# DKFZp779O048 Uncharacterized protein DKFZp779O048, Homo sapiens

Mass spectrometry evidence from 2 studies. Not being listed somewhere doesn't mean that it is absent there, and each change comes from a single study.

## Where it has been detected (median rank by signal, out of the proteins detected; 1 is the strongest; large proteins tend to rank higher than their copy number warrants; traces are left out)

KCNR cells [no. 2200 of 8700 (1 study)]
Mast97 cells [no. 2800 of 8700 (1 study)]
MAST109 cells [no. 3100 of 8700 (1 study)]
SEM cells [no. 4200 of 8100 (1 study)]